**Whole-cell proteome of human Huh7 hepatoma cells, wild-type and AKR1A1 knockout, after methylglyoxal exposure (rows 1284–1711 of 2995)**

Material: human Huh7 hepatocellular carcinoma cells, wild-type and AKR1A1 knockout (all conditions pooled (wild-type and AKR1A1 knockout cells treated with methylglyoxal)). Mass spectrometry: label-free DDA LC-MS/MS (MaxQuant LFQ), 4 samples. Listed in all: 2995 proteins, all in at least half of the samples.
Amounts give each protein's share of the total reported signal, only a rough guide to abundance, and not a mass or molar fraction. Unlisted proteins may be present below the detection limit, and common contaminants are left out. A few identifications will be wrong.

• FADD – FAS-associated death domain protein; 100 ppm
• DCTN1 – Dynactin subunit 1; 100 ppm
• ATP1B3 – Sodium/potassium-transporting ATPase subunit beta-3; 100 ppm
• CD276 – CD276 antigen; 100 ppm
• HUWE1 – E3 ubiquitin-protein ligase HUWE1; 100 ppm
• SRPRA – Signal recognition particle receptor subunit alpha; 100 ppm
• CUL4A – Cullin-4A; 100 ppm
• CHMP5 – Charged multivesicular body protein 5; 100 ppm
• APEH – Acylamino-acid-releasing enzyme; 100 ppm
• REXO2 – Oligoribonuclease, mitochondrial; 100 ppm
• ATP6V1A – V-type proton ATPase catalytic subunit A; 100 ppm
• EMG1 – Ribosomal RNA small subunit methyltransferase NEP1; 100 ppm
• NHP2 – H/ACA ribonucleoprotein complex subunit 2; 100 ppm
• ASAH1 – Acid ceramidase; 100 ppm
• BOP1 – Ribosome biogenesis protein BOP1; 100 ppm
• DLG1 – Disks large homolog 1; 100 ppm
• PRPF6 – Pre-mRNA-processing factor 6; 100 ppm
• GART – Trifunctional purine biosynthetic protein adenosine-3; 100 ppm
• ITPA – Inosine triphosphate pyrophosphatase; 100 ppm
• TRMT112 – Multifunctional methyltransferase subunit TRM112-like protein; 100 ppm
• NUDT5 – ADP-sugar pyrophosphatase; 100 ppm
• SCAMP1 – Secretory carrier-associated membrane protein 1; 100 ppm
• PDAP1 – 28 kDa heat- and acid-stable phosphoprotein; 100 ppm
• SBDS – Ribosome maturation protein SBDS; 100 ppm
• CHORDC1 – Cysteine and histidine-rich domain-containing protein 1; 100 ppm
• CBR1 – Carbonyl reductase [NADPH] 1; 100 ppm
• DDX42 – ATP-dependent RNA helicase DDX42; 100 ppm
• ATP6V1B2 – V-type proton ATPase subunit B, brain isoform; 99 ppm
• SLC25A13 – Electrogenic aspartate/glutamate antiporter SLC25A13, mitochondrial; 99 ppm
• PON2 – Serum paraoxonase/arylesterase 2; 99 ppm
• LMAN2 – Vesicular integral-membrane protein VIP36; 99 ppm
• CBS – Cystathionine beta-synthase; 99 ppm
• H1-10 – Histone H1.10; 99 ppm
• GFM1 – Elongation factor G, mitochondrial; 99 ppm
• ACP1 – Low molecular weight phosphotyrosine protein phosphatase; 99 ppm
• M6PR – Cation-dependent mannose-6-phosphate receptor; 99 ppm
• NAT10 – RNA cytidine acetyltransferase; 99 ppm
• MYH14 – Myosin-14; 99 ppm
• PSMB5 – Proteasome subunit beta type-5; 98 ppm
• EIF4G2 – Eukaryotic translation initiation factor 4 gamma 2; 98 ppm
• SGPL1 – Sphingosine-1-phosphate lyase 1; 98 ppm
• GNG12 – Guanine nucleotide-binding protein G(I)/G(S)/G(O) subunit gamma-12; 98 ppm
• NDUFA8 – NADH dehydrogenase [ubiquinone] 1 alpha subcomplex subunit 8; 98 ppm
• UCHL5 – Ubiquitin carboxyl-terminal hydrolase; 98 ppm
• SFN – 14-3-3 protein sigma; 98 ppm
• UBTF – Nucleolar transcription factor 1; 98 ppm
• MARK1 – Serine/threonine-protein kinase MARK1; 97 ppm
• ZNF326 – DBIRD complex subunit ZNF326; 97 ppm
• STOM – Stomatin; 97 ppm
• NNT – NAD(P) transhydrogenase, mitochondrial; 97 ppm
• ACADM – Medium-chain specific acyl-CoA dehydrogenase, mitochondrial; 97 ppm
• PICALM – Phosphatidylinositol-binding clathrin assembly protein; 97 ppm
• PVR – Poliovirus receptor; 96 ppm
• MYOF – Myoferlin; 96 ppm
• HPRT1 – Hypoxanthine-guanine phosphoribosyltransferase; 96 ppm
• ARPC5L – Actin-related protein 2/3 complex subunit 5-like protein; 96 ppm
• BLVRA – Biliverdin reductase A; 96 ppm
• RECQL – ATP-dependent DNA helicase Q1; 96 ppm
• SMC3 – Structural maintenance of chromosomes protein 3; 96 ppm
• PITPNB – Phosphatidylinositol transfer protein beta isoform; 96 ppm
• PPP1CB – Serine/threonine-protein phosphatase PP1-beta catalytic subunit; 96 ppm
• MBNL1 – Muscleblind-like protein 1; 95 ppm
• CD2AP – CD2-associated protein; 95 ppm
• MFF – Mitochondrial fission factor; 95 ppm
• LTA4H – Leukotriene A-4 hydrolase; 95 ppm
• RAB21 – Ras-related protein Rab-21; 95 ppm
• CAST – Calpastatin; 95 ppm
• BAG6 – Large proline-rich protein BAG6; 95 ppm
• TXLNA – Alpha-taxilin; 95 ppm
• HIGD1A – HIG1 domain family member 1A, mitochondrial; 95 ppm
• LSM7 – U6 snRNA-associated Sm-like protein LSm7; 95 ppm
• PTPN11 – Tyrosine-protein phosphatase non-receptor type 11; 95 ppm
• LSM4 – U6 snRNA-associated Sm-like protein LSm4; 95 ppm
• GCSH – Glycine cleavage system H protein, mitochondrial; 94 ppm
• NTPCR – Cancer-related nucleoside-triphosphatase; 94 ppm
• NDUFV2 – NADH dehydrogenase [ubiquinone] flavoprotein 2, mitochondrial; 94 ppm
• WDR12 – Ribosome biogenesis protein WDR12; 94 ppm
• SUCLG2 – Succinate--CoA ligase [GDP-forming] subunit beta, mitochondrial; 94 ppm
• CDC5L – Cell division cycle 5-like protein; 94 ppm
• ATP1B1 – Sodium/potassium-transporting ATPase subunit beta-1; 94 ppm
• MRPL13 – Large ribosomal subunit protein uL13m; 94 ppm
• FIP1L1 – Pre-mRNA 3-end-processing factor FIP1; 94 ppm
• SUPT5H – Transcription elongation factor SPT5; 94 ppm
• CACNA2D1 – Voltage-dependent calcium channel subunit alpha-2/delta-1; 94 ppm
• RPS6KA3 – Ribosomal protein S6 kinase alpha-3; 94 ppm
• ADRM1 – Proteasomal ubiquitin receptor ADRM1; 94 ppm
• SARS1 – Serine--tRNA ligase, cytoplasmic; 94 ppm
• SMC1A – Structural maintenance of chromosomes protein 1A; 94 ppm
• CRKL – Crk-like protein; 93 ppm
• TBL1XR1 – F-box-like/WD repeat-containing protein TBL1XR1; 93 ppm
• NSUN2 – RNA cytosine C(5)-methyltransferase NSUN2; 93 ppm
• HACD3 – Very-long-chain (3R)-3-hydroxyacyl-CoA dehydratase 3; 93 ppm
• MRPS31 – Small ribosomal subunit protein mS31; 92 ppm
• NAXE – NAD(P)H-hydrate epimerase; 92 ppm
• LIMA1 – LIM domain and actin-binding protein 1; 92 ppm
• PIN4 – Peptidyl-prolyl cis-trans isomerase NIMA-interacting 4; 92 ppm
• PTGES2 – Prostaglandin E synthase 2; 92 ppm
• NIBAN1 – Protein Niban 1; 92 ppm, detected in 3 of 4
• TCERG1 – Transcription elongation regulator 1; 91 ppm
• PIR – Pirin; 91 ppm
• GNAI2 – Guanine nucleotide-binding protein G(i) subunit alpha-2; 91 ppm
• PRKX – cAMP-dependent protein kinase catalytic subunit PRKX; 91 ppm
• NUFIP2 – FMR1-interacting protein NUFIP2; 91 ppm
• PRKCA – Protein kinase C alpha type; 91 ppm
• CARS1 – Cysteine--tRNA ligase, cytoplasmic; 91 ppm
• MRPS35 – Small ribosomal subunit protein mS35; 91 ppm
• ADD3 – Gamma-adducin; 91 ppm
• TBL2 – Transducin beta-like protein 2; 91 ppm
• SRRT – Serrate RNA effector molecule homolog; 91 ppm
• PDE4DIP/TCHH – Myomegalin; 91 ppm
• UCHL3 – Ubiquitin carboxyl-terminal hydrolase isozyme L3; 91 ppm
• METAP2 – Methionine aminopeptidase 2; 91 ppm
• IDH3B – Isocitrate dehydrogenase [NAD] subunit beta, mitochondrial; 90 ppm
• PSIP1 – PC4 and SFRS1-interacting protein; 90 ppm
• ATXN2L – Ataxin-2-like protein; 90 ppm
• ICAM1 – Intercellular adhesion molecule 1; 90 ppm
• LMAN2L – VIP36-like protein; 90 ppm
• CISD1 – CDGSH iron-sulfur domain-containing protein 1; 90 ppm
• NPLOC4 – Nuclear protein localization protein 4 homolog; 90 ppm
• SLC25A11 – Mitochondrial 2-oxoglutarate/malate carrier protein; 89 ppm
• AP3D1 – AP-3 complex subunit delta-1; 89 ppm
• COX20 – Cytochrome c oxidase assembly protein COX20, mitochondrial; 89 ppm
• SEC24C – Protein transport protein Sec24C; 89 ppm
• GPATCH4 – G patch domain-containing protein 4; 89 ppm
• KDM2A – Lysine-specific demethylase 2A; 89 ppm
• DKC1 – H/ACA ribonucleoprotein complex subunit DKC1; 89 ppm
• OTUB1 – Ubiquitin thioesterase OTUB1; 89 ppm
• MRPL19 – Large ribosomal subunit protein bL19m; 89 ppm
• SMARCA4 – SWI/SNF-related matrix-associated actin-dependent regulator of chromatin subfamily A member 4; 89 ppm
• CCAR1 – Cell division cycle and apoptosis regulator protein 1; 89 ppm
• ACBD3 – Golgi resident protein GCP60; 89 ppm
• SLC25A22 – Mitochondrial glutamate carrier 1; 89 ppm
• CSRP1 – Cysteine and glycine-rich protein 1; 88 ppm
• JUP – Junction plakoglobin; 88 ppm
• TUBA4A/TUBA8 – Tubulin alpha-4A chain; 88 ppm
• SNX1 – Sorting nexin-1; 88 ppm
• THOC2 – THO complex subunit 2; 88 ppm
• SNRNP40 – U5 small nuclear ribonucleoprotein 40 kDa protein; 88 ppm
• YTHDF2 – YTH domain-containing family protein 2; 88 ppm
• OSBP – Oxysterol-binding protein 1; 88 ppm
• VTA1 – Vacuolar protein sorting-associated protein VTA1 homolog; 87 ppm
• EML4 – Echinoderm microtubule-associated protein-like 4; 87 ppm
• PEG10 – Retrotransposon-derived protein PEG10; 87 ppm
• CIAPIN1 – Anamorsin; 87 ppm
• MCFD2 – Multiple coagulation factor deficiency protein 2; 87 ppm
• MYLK – Myosin light chain kinase, smooth muscle; 87 ppm
• ARID3A – AT-rich interactive domain-containing protein 3A; 87 ppm, detected in 3 of 4
• PGM1 – Phosphoglucomutase-1; 87 ppm
• RRP9 – U3 small nucleolar RNA-interacting protein 2; 87 ppm
• STRN – Striatin; 87 ppm, detected in 3 of 4
• PMVK – Phosphomevalonate kinase; 87 ppm
• SART3 – Spliceosome associated factor 3, U4/U6 recycling protein; 87 ppm
• AFG3L2 – Mitochondrial inner membrane m-AAA protease component AFG3L2; 87 ppm
• RBM15 – RNA-binding protein 15; 87 ppm
• CUL2 – Cullin-2; 87 ppm
• CLINT1 – Clathrin interactor 1; 86 ppm
• BACC1 – BPTF-associated chromatin complex component 1; 86 ppm
• PDXK – Pyridoxal kinase; 86 ppm
• CSNK2B – Casein kinase II subunit beta; 86 ppm
• HCFC1 – Host cell factor 1; 86 ppm
• ATP6V1E1 – V-type proton ATPase subunit E 1; 86 ppm
• SMARCA5 – SWI/SNF-related matrix-associated actin-dependent regulator of chromatin subfamily A member 5; 86 ppm
• FLOT1 – Flotillin-1; 86 ppm
• AP2M1 – AP-2 complex subunit mu; 86 ppm
• FLOT2 – Flotillin-2; 86 ppm
• RBM19 – Probable RNA-binding protein 19; 86 ppm
• SEPHS1 – Selenide, water dikinase 1; 86 ppm
• GALE – UDP-glucose 4-epimerase; 85 ppm
• TARS1 – Threonine--tRNA ligase 1, cytoplasmic; 85 ppm
• SURF4 – Surfeit locus protein 4; 85 ppm
• EXOSC3 – Exosome complex component RRP40; 85 ppm
• STAT3 – Signal transducer and activator of transcription; 85 ppm
• ACTR1B – Beta-centractin; 85 ppm
• TJP2 – Tight junction protein 2; 85 ppm
• LRRC47 – Leucine-rich repeat-containing protein 47; 85 ppm
• MYBBP1A – Myb-binding protein 1A; 85 ppm
• TTC1 – Tetratricopeptide repeat protein 1; 85 ppm
• TMEM43 – Transmembrane protein 43; 84 ppm
• TOMM5 – Mitochondrial import receptor subunit TOM5 homolog; 84 ppm
• NCAPH – Condensin complex subunit 2; 84 ppm
• BID – BH3-interacting domain death agonist; 84 ppm
• DDRGK1 – DDRGK domain-containing protein 1; 84 ppm
• ARL8B – ADP-ribosylation factor-like protein 8B; 84 ppm
• COX6B1 – Cytochrome c oxidase subunit 6B1; 84 ppm
• CFL2 – Cofilin-2; 84 ppm
• TRIM25 – E3 ubiquitin/ISG15 ligase TRIM25; 84 ppm
• ELOVL1 – Very long chain fatty acid elongase 1; 84 ppm
• PPP1R8 – Nuclear inhibitor of protein phosphatase 1; 84 ppm
• CTNNBL1 – Beta-catenin-like protein 1; 84 ppm
• AP2A2 – AP-2 complex subunit alpha-2; 84 ppm
• PMM2 – Phosphomannomutase 2; 84 ppm
• GIGYF2 – GRB10-interacting GYF protein 2; 84 ppm
• PPID – Peptidyl-prolyl cis-trans isomerase D; 84 ppm
• CRNKL1 – Crooked neck-like protein 1; 83 ppm
• TOMM40 – Mitochondrial import receptor subunit TOM40 homolog; 83 ppm
• DBNL – Drebrin-like protein; 83 ppm
• ALDH1B1 – Aldehyde dehydrogenase X, mitochondrial; 83 ppm
• METAP1 – Methionine aminopeptidase 1; 83 ppm
• APLP2 – Amyloid beta precursor like protein 2; 83 ppm
• FAM3C – Protein FAM3C; 83 ppm
• EMD – Emerin; 83 ppm
• FAM136A – Protein FAM136A; 83 ppm
• PITPNA – Phosphatidylinositol transfer protein alpha isoform; 82 ppm
• MAVS – Mitochondrial antiviral-signaling protein; 82 ppm
• HMOX2 – Heme oxygenase 2; 82 ppm
• CDK9 – Cyclin-dependent kinase 9; 82 ppm, detected in 3 of 4
• PELP1 – Proline-, glutamic acid- and leucine-rich protein 1; 82 ppm
• TOP2A – DNA topoisomerase 2-alpha; 82 ppm
• CRIP2 – Cysteine-rich protein 2; 82 ppm, detected in 3 of 4
• NIFK – MKI67 FHA domain-interacting nucleolar phosphoprotein; 82 ppm
• NRAS/HRAS – GTPase NRas; 82 ppm
• CEBPZ – CCAAT/enhancer-binding protein zeta; 82 ppm
• GFUS – GDP-L-fucose synthase; 81 ppm
• ABCD3 – ATP-binding cassette sub-family D member 3; 81 ppm
• NDUFS5 – NADH dehydrogenase [ubiquinone] iron-sulfur protein 5; 81 ppm
• NIP7 – 60S ribosome subunit biogenesis protein NIP7 homolog; 81 ppm
• AK3 – GTP:AMP phosphotransferase AK3, mitochondrial; 81 ppm
• MRPL49 – Large ribosomal subunit protein mL49; 81 ppm
• EHD4 – EH domain-containing protein 4; 81 ppm
• CWC15 – Spliceosome-associated protein CWC15 homolog; 81 ppm
• VPS4A – Vacuolar protein sorting-associated protein 4A; 81 ppm
• LAMC1 – Laminin subunit gamma-1; 81 ppm
• H3BN98 – 40S ribosomal protein S15a; 81 ppm
• COPS3 – COP9 signalosome complex subunit 3; 81 ppm
• RSU1 – Ras suppressor protein 1; 81 ppm
• MPRIP – Myosin phosphatase Rho-interacting protein; 81 ppm
• RPF2 – Ribosome production factor 2 homolog; 81 ppm
• EIF2A – Eukaryotic translation initiation factor 2A; 81 ppm
• DNAJC11 – DnaJ homolog subfamily C member 11; 81 ppm
• ME2 – NAD-dependent malic enzyme, mitochondrial; 80 ppm
• NSF – Vesicle-fusing ATPase; 80 ppm
• PPT1 – Palmitoyl-protein thioesterase 1; 80 ppm
• RAB18 – Ras-related protein Rab-18; 80 ppm
• UNG – Uracil-DNA glycosylase; 80 ppm
• SRM – Spermidine synthase; 80 ppm
• SEC62 – Translocation protein SEC62; 80 ppm
• NDUFS8 – NADH dehydrogenase [ubiquinone] iron-sulfur protein 8, mitochondrial; 80 ppm
• UTRN – Utrophin; 80 ppm
• ABCF1 – ATP-binding cassette sub-family F member 1; 80 ppm
• CBX1 – Chromobox protein homolog 1; 80 ppm
• CUX1 – Homeobox protein cut-like 1; 79 ppm
• CEP170 – Centrosomal protein of 170 kDa; 79 ppm
• MAK16 – Protein MAK16 homolog; 79 ppm
• AP3B1 – AP-3 complex subunit beta-1; 79 ppm
• MRPS28 – Small ribosomal subunit protein bS1m; 78 ppm
• GYG1 – Glycogenin-1; 78 ppm
• ATP5MF/PTCD1 – ATP synthase F(0) complex subunit f, mitochondrial; 78 ppm
• FHL2 – Four and a half LIM domains protein 2; 78 ppm, detected in 3 of 4
• RAD50 – DNA repair protein RAD50; 78 ppm
• DNPH1 – 5-hydroxymethyl-dUMP N-hydrolase; 78 ppm
• CSTF3 – Cleavage stimulation factor subunit 3; 78 ppm
• PAM16 – Mitochondrial import inner membrane translocase subunit TIM16; 78 ppm
• MRPL3 – Large ribosomal subunit protein uL3m; 78 ppm
• RTN3 – Reticulon-3; 78 ppm
• LLPH – Protein LLP homolog; 77 ppm
• SERPINB1 – Leukocyte elastase inhibitor; 77 ppm
• COA3 – Cytochrome c oxidase assembly factor 3 homolog, mitochondrial; 77 ppm
• UFD1 – Ubiquitin recognition factor in ER-associated degradation protein 1; 77 ppm
• SDF2 – Stromal cell-derived factor 2; 77 ppm
• NUP50 – Nuclear pore complex protein Nup50; 77 ppm
• SCAMP2 – Secretory carrier-associated membrane protein 2; 77 ppm
• CAD – Multifunctional protein CAD; 77 ppm
• PYM1 – Partner of Y14 and mago; 77 ppm
• GNL2 – Nucleolar GTP-binding protein 2; 77 ppm
• NOMO2/NOMO3/NOMO1 – BOS complex subunit NOMO2; 77 ppm
• LIN7C – Protein lin-7 homolog C; 77 ppm
• PRPF31 – U4/U6 small nuclear ribonucleoprotein Prp31; 76 ppm
• MRPL18 – Large ribosomal subunit protein uL18m; 76 ppm
• CELF1 – CUGBP Elav-like family member 1; 76 ppm
• GNAI3 – Guanine nucleotide-binding protein G(i) subunit alpha-3; 76 ppm
• POFUT1 – GDP-fucose protein O-fucosyltransferase 1; 76 ppm
• PDCD11 – Protein RRP5 homolog; 76 ppm
• MMS19 – MMS19 nucleotide excision repair protein homolog; 76 ppm
• ATP5MK – ATP synthase F(0) complex subunit k, mitochondrial; 75 ppm
• MRPS27 – Small ribosomal subunit protein mS27; 75 ppm
• CERS2 – Ceramide synthase 2; 75 ppm
• GOLIM4 – Golgi integral membrane protein 4; 75 ppm
• CTPS1 – CTP synthase 1; 75 ppm
• FAM120A – Constitutive coactivator of PPAR-gamma-like protein 1; 75 ppm
• PPP1CC – Serine/threonine-protein phosphatase PP1-gamma catalytic subunit; 75 ppm
• GNL3 – Guanine nucleotide-binding protein-like 3; 75 ppm
• WASHC2C/WASHC2A – WASH complex subunit 2C; 74 ppm
• RBM28 – RNA-binding protein 28; 74 ppm
• CDK6 – Cyclin-dependent kinase 6; 74 ppm
• TXN2 – Thioredoxin, mitochondrial; 74 ppm
• ARFGAP1 – ADP-ribosylation factor GTPase-activating protein 1; 74 ppm
• AFDN – Afadin; 74 ppm
• MRPS25 – Small ribosomal subunit protein mS25; 74 ppm
• MYO1B – Unconventional myosin-Ib; 74 ppm
• BAZ1B – Tyrosine-protein kinase BAZ1B; 74 ppm
• GCLM – Glutamate--cysteine ligase regulatory subunit; 74 ppm
• MAP2K1 – Dual specificity mitogen-activated protein kinase kinase 1; 74 ppm, detected in 3 of 4
• CAMK2D – Calcium/calmodulin-dependent protein kinase type II subunit delta; 73 ppm
• STAU2 – Double-stranded RNA-binding protein Staufen homolog 2; 73 ppm
• NIBAN2 – Protein Niban 2; 73 ppm
• RPA1 – Replication protein A 70 kDa DNA-binding subunit; 73 ppm
• FAM114A1 – Protein NOXP20; 73 ppm
• PMPCB – Mitochondrial-processing peptidase subunit beta; 73 ppm
• SERPINB6 – Serpin B6; 73 ppm
• PITRM1 – Presequence protease, mitochondrial; 73 ppm
• STX12 – Syntaxin-12; 73 ppm
• ATP6V1G1 – V-type proton ATPase subunit G 1; 73 ppm
• SPARC – SPARC; 73 ppm, detected in 2 of 4
• SUGP2 – SURP and G-patch domain-containing protein 2; 73 ppm
• AP2A1 – AP-2 complex subunit alpha-1; 73 ppm
• TPP2 – Tripeptidyl-peptidase 2; 73 ppm
• SON – Protein SON; 73 ppm
• CIAO2B – Cytosolic iron-sulfur assembly component 2B; 73 ppm
• SUMF2 – Inactive C-alpha-formylglycine-generating enzyme 2; 73 ppm
• GATD3 – Glutamine amidotransferase-like class 1 domain-containing protein 3, mitochondrial; 72 ppm
• ADSL – Adenylosuccinate lyase; 72 ppm
• PREP – Prolyl endopeptidase; 72 ppm, detected in 3 of 4
• SMARCC1 – SWI/SNF complex subunit SMARCC1; 72 ppm
• SLC25A1 – Tricarboxylate transport protein, mitochondrial; 72 ppm
• EXOSC7 – Exosome complex component RRP42; 72 ppm
• BRD4 – Bromodomain-containing protein 4; 72 ppm
• PPP1R7 – Protein phosphatase 1 regulatory subunit 7; 72 ppm
• PPP2R2A – Serine/threonine-protein phosphatase 2A 55 kDa regulatory subunit B alpha isoform; 72 ppm
• MCCC2 – Methylcrotonoyl-CoA carboxylase beta chain, mitochondrial; 72 ppm
• DNAJA3 – DnaJ homolog subfamily A member 3, mitochondrial; 72 ppm
• SAP18 – Histone deacetylase complex subunit SAP18; 72 ppm
• PPIL3 – Peptidyl-prolyl cis-trans isomerase-like 3; 72 ppm
• DSG2 – Desmoglein-2; 72 ppm
• PSMD5 – 26S proteasome non-ATPase regulatory subunit 5; 72 ppm
• RPA2 – Replication protein A 32 kDa subunit; 72 ppm
• HGD – Homogentisate 1,2-dioxygenase; 72 ppm
• SPR – Sepiapterin reductase; 72 ppm
• SH3GL1 – Endophilin-A2; 72 ppm
• FKBP5 – Peptidyl-prolyl cis-trans isomerase FKBP5; 72 ppm
• PLRG1 – Pleiotropic regulator 1; 72 ppm
• MRPL50 – Large ribosomal subunit protein mL50; 71 ppm
• DRG1 – Developmentally-regulated GTP-binding protein 1; 71 ppm
• NUP155 – Nuclear pore complex protein Nup155; 71 ppm
• SMU1 – WD40 repeat-containing protein SMU1; 71 ppm
• COPS6 – COP9 signalosome complex subunit 6; 71 ppm
• RAE1 – mRNA export factor RAE1; 71 ppm
• LSM6 – U6 snRNA-associated Sm-like protein LSm6; 71 ppm
• PTPN14 – Tyrosine-protein phosphatase non-receptor type 14; 71 ppm
• TFCP2 – Alpha-globin transcription factor CP2; 71 ppm
• STX7 – Syntaxin-7; 71 ppm
• HDAC2 – Histone deacetylase 2; 71 ppm
• PSMB3 – Proteasome subunit beta type-3; 71 ppm
• EIF2B2 – Translation initiation factor eIF2B subunit beta; 71 ppm
• FKBP9 – Peptidyl-prolyl cis-trans isomerase FKBP9; 71 ppm
• SEC16A – Protein transport protein Sec16A; 70 ppm
• SNX5 – Sorting nexin-5; 70 ppm
• NOP16 – Nucleolar protein 16; 70 ppm
• ACSL1 – Long-chain-fatty-acid--CoA ligase 1; 70 ppm
• ENY2 – Transcription and mRNA export factor ENY2; 70 ppm
• KIF23 – Kinesin-like protein KIF23; 70 ppm
• TMEM165 – Putative divalent cation/proton antiporter TMEM165; 70 ppm, detected in 3 of 4
• UBA5 – Ubiquitin-like modifier-activating enzyme 5; 70 ppm
• CAVIN3 – Caveolae-associated protein 3; 70 ppm, detected in 2 of 4
• BPNT2 – Golgi-resident adenosine 3',5'-bisphosphate 3'-phosphatase; 70 ppm
• DNAJC19 – Mitochondrial import inner membrane translocase subunit TIM14; 70 ppm
• HK1 – Hexokinase-1; 70 ppm
• SART1 – U4/U6.U5 tri-snRNP-associated protein 1; 70 ppm
• EMC7 – Endoplasmic reticulum membrane protein complex subunit 7; 69 ppm
• CNOT1 – CCR4-NOT transcription complex subunit 1; 69 ppm
• IQGAP2 – Ras GTPase-activating-like protein IQGAP2; 69 ppm
• UBXN4 – UBX domain-containing protein 4; 69 ppm
• PAWR – PRKC apoptosis WT1 regulator protein; 69 ppm
• RPRD1B – Regulation of nuclear pre-mRNA domain-containing protein 1B; 69 ppm
• RBM12 – RNA-binding protein 12; 69 ppm
• DDX54 – ATP-dependent RNA helicase DDX54; 69 ppm
• SMNDC1 – Survival of motor neuron-related-splicing factor 30; 69 ppm
• PES1 – Pescadillo homolog; 69 ppm
• CLPX – ATP-dependent clpX-like chaperone, mitochondrial; 69 ppm
• ZMPSTE24 – CAAX prenyl protease 1 homolog; 69 ppm
• ZC3HAV1 – Zinc finger CCCH-type antiviral protein 1; 69 ppm
• SYAP1 – Synapse-associated protein 1; 69 ppm
• NENF – Neudesin; 69 ppm
• CDH2 – Cadherin-2; 69 ppm
• CAP2 – Adenylyl cyclase-associated protein 2; 69 ppm
• MRPL39 – Large ribosomal subunit protein mL39; 68 ppm
• MRPL58 – Large ribosomal subunit protein mL62; 68 ppm
• PLD3 – 5'-3' exonuclease PLD3; 68 ppm
• SLC25A24 – Mitochondrial adenyl nucleotide antiporter SLC25A24; 68 ppm
• VPS35 – Vacuolar protein sorting-associated protein 35; 68 ppm
• MAP2K2 – Dual specificity mitogen-activated protein kinase kinase 2; 68 ppm
• SRP54 – Signal recognition particle subunit SRP54; 68 ppm
• CASP3 – Caspase-3; 68 ppm
• FLNC – Filamin-C; 68 ppm
• RFC4 – Replication factor C subunit 4; 68 ppm
• PRPF3 – U4/U6 small nuclear ribonucleoprotein Prp3; 68 ppm
• SLTM – SAFB-like transcription modulator; 68 ppm
• RPIA – Ribose-5-phosphate isomerase; 68 ppm
• TSG101 – Tumor susceptibility gene 101 protein; 68 ppm
• F11R – Junctional adhesion molecule A; 68 ppm
• GOSR1 – Golgi SNAP receptor complex member 1; 68 ppm
• RAD21 – Double-strand-break repair protein rad21 homolog; 68 ppm
• EGFR – Epidermal growth factor receptor; 68 ppm
• HGH1 – Protein HGH1 homolog; 68 ppm
• GOLPH3 – Golgi phosphoprotein 3; 68 ppm
• HPCAL1/HPCA/NCALD – Hippocalcin-like protein 1; 68 ppm
• CLPTM1 – Putative lipid scramblase CLPTM1; 68 ppm
• PUDP – Pseudouridine-5'-phosphatase; 68 ppm
• ALDH16A1 – Aldehyde dehydrogenase family 16 member A1; 68 ppm
• NFU1 – NFU1 iron-sulfur cluster scaffold homolog, mitochondrial; 67 ppm
• GCDH – Glutaryl-CoA dehydrogenase, mitochondrial; 67 ppm
• IDH3A – Isocitrate dehydrogenase [NAD] subunit alpha, mitochondrial; 67 ppm
• DSP – Desmoplakin; 67 ppm
• CCDC124 – Coiled-coil domain-containing protein 124; 67 ppm
• FAM98B – Protein FAM98B; 67 ppm
• ROCK2 – Rho-associated protein kinase 2; 67 ppm
• CWC27 – Peptidyl-prolyl cis-trans isomerase; 67 ppm
• UBQLN2 – Ubiquilin-2; 67 ppm
• GBF1 – Golgi-specific brefeldin A-resistance guanine nucleotide exchange factor 1; 67 ppm
• SDCBP – Syntenin-1; 67 ppm
• LRRFIP1 – Leucine-rich repeat flightless-interacting protein 1; 67 ppm
• UBQLN4 – Ubiquilin-4; 67 ppm
• UBE2A – Ubiquitin-conjugating enzyme E2 A; 67 ppm
• HEXB – Beta-hexosaminidase subunit beta; 66 ppm
• KLC1 – Kinesin light chain 1; 66 ppm
• BST2 – Bone marrow stromal antigen 2; 66 ppm, detected in 3 of 4
• DYNC1LI1 – Cytoplasmic dynein 1 light intermediate chain 1; 66 ppm
• LYPLA2 – Acyl-protein thioesterase 2; 66 ppm
• COPS2 – COP9 signalosome complex subunit 2; 66 ppm
• HGS – Hepatocyte growth factor-regulated tyrosine kinase substrate; 66 ppm
• H1-0 – Histone H1.0; 66 ppm
• MAP1A – Microtubule-associated protein 1A; 66 ppm
• POLDIP3 – Polymerase delta-interacting protein 3; 66 ppm
• MRPL23 – Large ribosomal subunit protein uL23m; 66 ppm
• EDC4 – Enhancer of mRNA-decapping protein 4; 66 ppm
• RFC2 – Replication factor C subunit 2; 66 ppm
• COPS8 – COP9 signalosome complex subunit 8; 66 ppm
• PFKM – ATP-dependent 6-phosphofructokinase, muscle type; 66 ppm
• MRPL2 – Large ribosomal subunit protein uL2m; 66 ppm